## eIF2A-TAP affinity purification versus total lysate in Saccharomyces cerevisiae

eIF2A is a yeast protein proposed to act as an alternative translation initiation factor, distinct from the canonical eIF2 complex. A TAP-tagged version of eIF2A was captured on IgG-coated magnetic beads from lysates of cells grown in glucose-rich medium, and the co-purifying proteins were compared with the starting lysate. The strain also carried a catalytically inactive Xrn1 (D206A), the main 5'-3' exoribonuclease, to limit mRNA degradation during the experiment.

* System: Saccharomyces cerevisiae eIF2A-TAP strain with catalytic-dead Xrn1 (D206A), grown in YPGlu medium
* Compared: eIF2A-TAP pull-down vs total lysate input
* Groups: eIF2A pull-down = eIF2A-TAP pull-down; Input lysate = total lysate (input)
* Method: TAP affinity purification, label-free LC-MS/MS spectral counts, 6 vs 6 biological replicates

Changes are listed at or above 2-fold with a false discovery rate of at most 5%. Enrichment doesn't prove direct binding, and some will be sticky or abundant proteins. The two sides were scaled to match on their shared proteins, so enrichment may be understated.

Of 1518 proteins compared, 85 were enriched.

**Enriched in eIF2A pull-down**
* YGR054W, Eukaryotic translation initiation factor 2A [P53235] | 30×, 6/6 agree
* ENP2, Ribosome biogenesis protein ENP2 [P48234] | 24×, 6/6 agree
* PAT1, Deadenylation-dependent mRNA-decapping factor PAT1 [P25644] | 23×, 6/6 agree
* KRR1, KRR1 small subunit processome component [P25586] | 22×, 6/6 agree
* LSM1, LSM1-LSM7 complex subunit LSM1 [P47017] | 21×, 6/6 agree
* LCP5, U3 small nucleolar ribonucleoprotein protein LCP5 [P40079] | 20×, 6/6 agree
* SSD1, Protein SSD1 [P24276] | 19×, 6/6 agree
* BFR2, Protein BFR2 [Q06631] | 17×, 6/6 agree
* XRN1, 5'-3' exoribonuclease 1 [P22147] | 16×, 6/6 agree
* KRE33, RNA cytidine acetyltransferase [P53914] | 15×, 6/6 agree
* HCA4, ATP-dependent RNA helicase HCA4 [P20448] | 14×, 6/6 agree
* DCP2, m7GpppN-mRNA hydrolase [P53550] | 14×, 6/6 agree
* ESF1, Pre-rRNA-processing protein ESF1 [Q06344] | 14×, 6/6 agree
* TMA46, Translation machinery-associated protein 46 [Q12000] | 13×, 6/6 agree
* NAM7, ATP-dependent helicase NAM7 [P30771] | 13×, 6/6 agree
* KRI1, Protein KRI1 [P42846] | 11×, 6/6 agree
* GBP2, Serine/arginine (SR)-type shuttling mRNA binding protein GBP2 [P25555] | 11×, 6/6 agree
* UTP10, U3 small nucleolar RNA-associated protein 10 [P42945] | 9.5×, 6/6 agree
* UTP23, rRNA-processing protein UTP23 [Q12339] | 9.2×, 6/6 agree
* URB1, Nucleolar pre-ribosomal-associated protein 1 [P34241] | 8.8×, 6/6 agree
* PUF6, Pumilio homology domain family member 6 [Q04373] | 8.7×, 6/6 agree
* NOP9, Nucleolar protein 9 [P47077] | 8.7×, 6/6 agree
* UTP20, U3 small nucleolar RNA-associated protein 20 [P35194] | 8.3×, 6/6 agree
* UTP4, U3 small nucleolar RNA-associated protein 4 [Q06679] | 8.1×, 6/6 agree
* UTP22, U3 small nucleolar RNA-associated protein 22 [P53254] | 7.6×, 6/6 agree
* BMS1, Ribosome biogenesis protein BMS1 [Q08965] | 7.5×, 6/6 agree
* NOP4, Nucleolar protein 4 [P37838] | 7.4×, 6/6 agree
* DIP2, U3 small nucleolar RNA-associated protein 12 [Q12220] | 7.1×, 6/6 agree
* NOP10, H/ACA ribonucleoprotein complex subunit NOP10 [Q6Q547] | 6.9×, 6/6 agree
* TSR1, Ribosome biogenesis protein TSR1 [Q07381] | 6.5×, 6/6 agree
* DBP9, ATP-dependent RNA helicase DBP9 [Q06218] | 5.9×, 6/6 agree
* EBP2, rRNA-processing protein EBP2 [P36049] | 5.6×, 6/6 agree
* EFG1, rRNA-processing protein EFG1 [Q3E705] | 5.6×, 6/6 agree
* LSM2, LSM complex subunit LSM2 [P38203] | 5.3×, 6/6 agree
* DRS1, ATP-dependent RNA helicase DRS1 [P32892] | 5.3×, 6/6 agree
* PWP2, Periodic tryptophan protein 2 [P25635] | 5.3×, 6/6 agree
* NAN1, NET1-associated nuclear protein 1 [Q02931] | 5.3×, 6/6 agree
* LSM6, LSM complex subunit LSM6 [Q06406] | 5×, 6/6 agree
* RBG1, Ribosome-interacting GTPase 1 [P39729] | 4.8×, 6/6 agree
* RRP12, Ribosomal RNA-processing protein 12 [Q12754] | 4.5×, 6/6 agree
* LSM7, LSM complex subunit LSM7 [P53905] | 4.4×, 6/6 agree
* CBF5, H/ACA ribonucleoprotein complex subunit CBF5 [P33322] | 4.4×, 6/6 agree
* YTM1, Ribosome biogenesis protein YTM1 [Q12024] | 4.1×, 6/6 agree
* DBP10, ATP-dependent RNA helicase DBP10 [Q12389] | 4×, 5/6 agree
* NOP12, Nucleolar protein 12 [Q08208] | 3.9×, 6/6 agree
* LSM4, LSM complex subunit LSM4 [P40070] | 3.8×, 6/6 agree
* RLP7, Ribosome biogenesis protein RLP7 [P40693] | 3.8×, 6/6 agree
* TIF4632, Eukaryotic initiation factor 4F subunit p130 [P39936] | 3.7×, 6/6 agree
* BRX1, Ribosome biogenesis protein BRX1 [Q08235] | 3.6×, 6/6 agree
* ALD5, Aldehyde dehydrogenase 5, mitochondrial [P40047] | 3.6×, 6/6 agree
* MAK21, Ribosome biogenesis protein MAK21 [Q12176] | 3.5×, 6/6 agree
* PRP2/PRP43, Pre-mRNA-splicing factor ATP-dependent RNA helicase-like protein PRP2 [P20095] | 3.5×, 6/6 agree
* NOP2, 25S rRNA (cytosine(2870)-C(5))-methyltransferase [P40991] | 3.5×, 6/6 agree
* RPF2, Ribosome biogenesis protein RPF2 [P36160] | 3.4×, 6/6 agree
* HAS1, ATP-dependent RNA helicase HAS1 [Q03532] | 3.3×, 6/6 agree
* NOP6, Nucleolar protein 6 [Q07623] | 3.1×, 6/6 agree
* DIM1, Dimethyladenosine transferase [P41819] | 3.1×, 6/6 agree
* YLR419W, Putative ATP-dependent RNA helicase YLR419W [Q06698] | 3.1×, 5/6 agree
* NIP7, 60S ribosome subunit biogenesis protein NIP7 [Q08962] | 3×, 6/6 agree
* LSM5, LSM complex subunit LSM5 [P40089] | 3×, 6/6 agree
* RRP5, rRNA biogenesis protein RRP5 [Q05022] | 3×, 6/6 agree
* RPS26A, Small ribosomal subunit protein eS26A [P39938] | 2.7×, 6/6 agree
* CIC1, Proteasome-interacting protein CIC1 [P38779] | 2.7×, 6/6 agree
* NAT1, N-terminal acetyltransferase A complex subunit NAT1 [P12945] | 2.7×, 6/6 agree
* NHP2, H/ACA ribonucleoprotein complex subunit NHP2 [P32495] | 2.7×, 6/6 agree
* NOP13, Nucleolar protein 13 [P53883] | 2.6×, 6/6 agree
* NOP1, rRNA 2'-O-methyltransferase fibrillarin [P15646] | 2.6×, 6/6 agree
* PWP1, Periodic tryptophan protein 1 [P21304] | 2.5×, 6/6 agree
* NOP56, Nucleolar protein 56 [Q12460] | 2.4×, 6/6 agree
* UTP21, U3 small nucleolar RNA-associated protein 21 [Q06078] | 2.3×, 6/6 agree
* GAR1, H/ACA ribonucleoprotein complex subunit GAR1 [P28007] | 2.3×, 6/6 agree
* RPL31A, Large ribosomal subunit protein eL31A [P0C2H8] | 2.3×, 6/6 agree
* NOP58, Nucleolar protein 58 [Q12499] | 2.2×, 6/6 agree
* RRS1, Regulator of ribosome biosynthesis [Q08746] | 2.2×, 6/6 agree
* RPA190, DNA-directed RNA polymerase I subunit RPA190 [P10964] | 2.2×, 6/6 agree
* ERB1, Ribosome biogenesis protein ERB1 [Q04660] | 2.1×, 6/6 agree
* RPA49, DNA-directed RNA polymerase I subunit RPA49 [Q01080] | 2.1×, 6/6 agree
* RPS11A/RPS11B, Small ribosomal subunit protein uS17A [P0CX47] | 2.1×, 6/6 agree
* RPL9B, Large ribosomal subunit protein uL6B [P51401] | 2.1×, 6/6 agree
* RPS16A/RPS16B, Small ribosomal subunit protein uS9A [P0CX51] | 2.1×, 6/6 agree
* RPA135, DNA-directed RNA polymerase I subunit RPA135 [P22138] | 2.1×, 6/6 agree
* RPS10B/RPS10A, Small ribosomal subunit protein eS10B [P46784] | 2×, 6/6 agree
* NOC2, Nucleolar complex protein 2 [P39744] | 2×, 6/6 agree
* RPL22A, Large ribosomal subunit protein eL22A [P05749] | 2×, 6/6 agree

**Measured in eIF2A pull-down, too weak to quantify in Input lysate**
* YKL023W, Uncharacterized protein YKL023W [P36103] | 6/6 replicates

Besides the bait, the most enriched proteins include the RNA-binding protein Ssd1 and components of 5'-3' mRNA decay: Pat1, Lsm1, Lsm6, the decapping enzyme Dcp2, Xrn1 and the nonsense-mediated decay helicase Nam7 (Upf1). Many small-subunit processome and pre-rRNA processing factors (Utp proteins, Krr1, Bms1, Kre33) are also enriched, possibly through RNA- or ribosome-mediated co-purification. The comparison is against total lysate, not an untagged control, so enrichment alone does not prove a specific interaction.